Title: Interactors of GFP-tagged TEBP-2 in Caenorhabditis elegans embryo extracts

TEBP-2 is a paralog of TEBP-1 that binds double-stranded telomeric DNA in C. elegans. Anti-GFP immunoprecipitates from embryos of a strain carrying TEBP-2::GFP were compared with the same pulldown from untagged wild-type N2 embryos. Proteins enriched in the tagged sample are candidate TEBP-2 partners.

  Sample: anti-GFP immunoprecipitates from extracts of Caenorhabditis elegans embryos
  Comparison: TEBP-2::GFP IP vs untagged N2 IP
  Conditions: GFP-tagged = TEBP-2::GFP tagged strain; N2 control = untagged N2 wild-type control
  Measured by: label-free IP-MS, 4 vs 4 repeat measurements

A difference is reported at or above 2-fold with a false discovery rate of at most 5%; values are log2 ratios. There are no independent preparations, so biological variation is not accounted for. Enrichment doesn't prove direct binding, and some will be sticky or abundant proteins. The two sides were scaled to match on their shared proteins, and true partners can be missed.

Of 1516 proteins compared, 51 were enriched.

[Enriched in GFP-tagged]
{"Gene": "WBGene00020464", "Name": "", "Log2 fold change": "+10.3", "Same direction in": "4/4", "q": "1e-11"}
{"Gene": "pot-1", "Name": "Protection of telomeres homolog 1", "Log2 fold change": "+2.9", "Same direction in": "4/4", "q": 0.0003}
{"Gene": "dcap-1", "Name": "mRNA-decapping enzyme 1", "Log2 fold change": "+1.9", "Same direction in": "4/4", "q": 0.0001}
{"Gene": "cysl-3", "Name": "Cysteine synthase 3", "Log2 fold change": "+1.8", "Same direction in": "4/4", "q": 0.007}
{"Gene": "dnc-2", "Name": "Probable dynactin subunit 2", "Log2 fold change": "+1.7", "Same direction in": "4/4", "q": 0.0002}
{"Gene": "gyf-1", "Name": "GYF domain-containing protein gyf-1", "Log2 fold change": "+1.4", "Same direction in": "4/4", "q": 0.002}
{"Gene": "WBGene00003148", "Name": "", "Log2 fold change": "+1.4", "Same direction in": "4/4", "q": 0.02}
{"Gene": "lbp-1", "Name": "Fatty acid-binding protein homolog 1", "Log2 fold change": "+1.4", "Same direction in": "4/4", "q": 0.008}
{"Gene": "clp-1", "Name": "Calpain clp-1", "Log2 fold change": "+1.4", "Same direction in": "4/4", "q": 0.001}
{"Gene": "WBGene00018341", "Name": "", "Log2 fold change": "+1.4", "Same direction in": "4/4", "q": 0.01}
{"Gene": "WBGene00000786", "Name": "Cathepsin B-like cysteine proteinase 6", "Log2 fold change": "+1.4", "Same direction in": "4/4", "q": 0.002}
{"Gene": "WBGene00010922", "Name": "", "Log2 fold change": "+1.3", "Same direction in": "4/4", "q": 0.0001}
{"Gene": "cpz-1", "Name": "Cathepsin Z-1", "Log2 fold change": "+1.3", "Same direction in": "4/4", "q": 0.0003}
{"Gene": "WBGene00015509", "Name": "Aminoacylase", "Log2 fold change": "+1.3", "Same direction in": "4/4", "q": 0.04}
{"Gene": "WBGene00021248", "Name": "", "Log2 fold change": "+1.2", "Same direction in": "4/4", "q": 0.002}
{"Gene": "WBGene00022738", "Name": "", "Log2 fold change": "+1.2", "Same direction in": "4/4", "q": 0.0001}
{"Gene": "rps-21", "Name": "Small ribosomal subunit protein eS21", "Log2 fold change": "+1.2", "Same direction in": "4/4", "q": 0.02}
{"Gene": "WBGene00015781", "Name": "", "Log2 fold change": "+1.2", "Same direction in": "4/4", "q": 0.04}
{"Gene": "WBGene00011735", "Name": "", "Log2 fold change": "+1.2", "Same direction in": "4/4", "q": 0.0002}
{"Gene": "WBGene00001045", "Name": "", "Log2 fold change": "+1.2", "Same direction in": "4/4", "q": 0.0004}
{"Gene": "WBGene00007534", "Name": "", "Log2 fold change": "+1.1", "Same direction in": "4/4", "q": 0.002}
{"Gene": "WBGene00015547", "Name": "", "Log2 fold change": "+1.1", "Same direction in": "4/4", "q": 0.003}
{"Gene": "tiar-1", "Name": "Cytotoxic granule-associated RNA binding protein tiar-1", "Log2 fold change": "+1.1", "Same direction in": "4/4", "q": 0.002}
{"Gene": "djr-1.1", "Name": "Glutathione-independent glyoxalase DJR-1.1", "Log2 fold change": "+1.1", "Same direction in": "4/4", "q": 0.01}
{"Gene": "icd-1", "Name": "Transcription factor BTF3 homolog", "Log2 fold change": "+1.1", "Same direction in": "4/4", "q": 0.0005}
{"Gene": "sip-1", "Name": "Stress-induced protein 1", "Log2 fold change": "+1.1", "Same direction in": "4/4", "q": 0.0001}
{"Gene": "cyn-3", "Name": "Peptidyl-prolyl cis-trans isomerase 3", "Log2 fold change": "+1.1", "Same direction in": "4/4", "q": 0.008}
{"Gene": "ubxn-1", "Name": "UBX domain-containing protein 1", "Log2 fold change": "+1.1", "Same direction in": "2/2", "q": 0.02}
{"Gene": "sds-22", "Name": "Protein phosphatase 1 regulatory subunit SDS22 homolog", "Log2 fold change": "+1.1", "Same direction in": "4/4", "q": 0.03}
{"Gene": "WBGene00022489", "Name": "", "Log2 fold change": "+1.1", "Same direction in": "4/4", "q": 0.006}
{"Gene": "sams-1", "Name": "Probable S-adenosylmethionine synthase 1", "Log2 fold change": "+1.1", "Same direction in": "4/4", "q": 0.002}
{"Gene": "arf-1", "Name": "ADP-ribosylation factor 1-like 2", "Log2 fold change": "+1.1", "Same direction in": "4/4", "q": 0.0007}
{"Gene": "rps-28", "Name": "Small ribosomal subunit protein eS28", "Log2 fold change": "+1.1", "Same direction in": "4/4", "q": 0.001}
{"Gene": "WBGene00019760", "Name": "", "Log2 fold change": "+1.1", "Same direction in": "4/4", "q": 0.01}
{"Gene": "WBGene00005648", "Name": "", "Log2 fold change": "+1.0", "Same direction in": "4/4", "q": 0.02}
{"Gene": "cri-3", "Name": "Conserved regulator of innate immunity protein 3", "Log2 fold change": "+1.0", "Same direction in": "4/4", "q": 0.05}
{"Gene": "pas-2", "Name": "Proteasome subunit alpha type-2", "Log2 fold change": "+1.0", "Same direction in": "4/4", "q": 0.01}
{"Gene": "snr-3", "Name": "Probable small nuclear ribonucleoprotein Sm D1", "Log2 fold change": "+1.0", "Same direction in": "4/4", "q": 0.03}
{"Gene": "sbds-1", "Name": "Ribosome maturation protein SBDS", "Log2 fold change": "+1.0", "Same direction in": "4/4", "q": 0.004}
{"Gene": "WBGene00007463", "Name": "", "Log2 fold change": "+1.0", "Same direction in": "4/4", "q": 0.0001}
{"Gene": "pyp-1", "Name": "Inorganic pyrophosphatase 1", "Log2 fold change": "+1.0", "Same direction in": "4/4", "q": 0.008}
{"Gene": "WBGene00006503", "Name": "", "Log2 fold change": "+1.0", "Same direction in": "4/4", "q": 0.02}
{"Gene": "WBGene00001031", "Name": "", "Log2 fold change": "+1.0", "Same direction in": "4/4", "q": 0.004}
{"Gene": "iff-1", "Name": "Eukaryotic translation initiation factor 5A-1", "Log2 fold change": "+1.0", "Same direction in": "4/4", "q": 0.007}
{"Gene": "WBGene00019940", "Name": "", "Log2 fold change": "+1.0", "Same direction in": "4/4", "q": 0.0003}
{"Gene": "WBGene00018793", "Name": "", "Log2 fold change": "+1.0", "Same direction in": "4/4", "q": 0.02}
{"Gene": "WBGene00001604", "Name": "Glutamine synthetase", "Log2 fold change": "+1.0", "Same direction in": "4/4", "q": 0.004}

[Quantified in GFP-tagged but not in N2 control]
{"Gene name": "pot-2", "Description": "Protection of telomeres homolog 2", "Replicates detected": "4/4"}
{"Gene name": "WBGene00045237", "Description": "", "Replicates detected": "4/4"}
{"Gene name": "WBGene00012674", "Description": "", "Replicates detected": "4/4"}
{"Gene name": "WBGene00004127", "Description": "", "Replicates detected": "4/4"}

The bait (WBGene00020464) is by far the most enriched protein, followed by POT-1, and POT-2 was detected only in the tagged pulldown. TEBP-1 is hard to score separately in this experiment because it shares much of its sequence with TEBP-2. The many weakly enriched non-nuclear proteins, such as cathepsins and metabolic enzymes, show no coherent theme and are likely background.